Canis lupus CKB Creatine kinase B-type

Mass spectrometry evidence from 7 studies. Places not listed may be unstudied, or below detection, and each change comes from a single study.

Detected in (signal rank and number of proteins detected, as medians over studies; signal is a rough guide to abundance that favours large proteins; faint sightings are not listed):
* mammary gland stroma	no. 100 of 160 (1 study)
* mammary tumor	no. 490 of 2000 (1 study)
* cerebrospinal fluid	no. 440 of 1000 (1 study)

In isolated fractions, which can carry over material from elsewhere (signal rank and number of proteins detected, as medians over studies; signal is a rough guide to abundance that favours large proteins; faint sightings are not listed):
* jejunum, mucus	no. 94 of 3500 (1 study)
* duodenum, mucus	no. 120 of 3300 (1 study)
* cerebrospinal fluid, extracellular vesicles	no. 94 of 1300 (1 study)
* adipose-derived mesenchymal stem cells, culture medium	no. 70 of 580 (2 studies, 64 to 77)
* distal colon, mucus	no. 450 of 3600 (1 study)
* proximal colon, mucus	no. 470 of 3200 (1 study)
* cerebrospinal fluid, SEC fraction 4	no. 280 of 1100 (1 study)
* cecum, mucus	no. 500 of 2700 (1 study)
* ileum, mucus	no. 580 of 3100 (1 study)
* dog uterine stromal cells, extracellular vesicles	no. 540 of 2200 (1 study)

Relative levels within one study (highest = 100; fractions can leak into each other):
* fractions of cerebrospinal fluid: extracellular vesicles 100, SEC fraction 4 7, whole 4, depleted of abundant proteins 3, down to SEC fraction 5 2

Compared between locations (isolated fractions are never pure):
* pooled cerebrospinal fluid from dogs; SEC fraction 3 (EV-enriched) vs intact CSF: 23-fold higher (n=3)
* pooled cerebrospinal fluid from dogs; SEC fraction 3 vs SEC fraction 4: 5.9-fold higher (n=3)
* pooled cerebrospinal fluid from dogs; SEC fraction 3 vs SEC fraction 5: 31-fold higher (n=3)
* gastrointestinal mucus from dogs; proximal colon vs jejunum: 6.4-fold lower (n=2)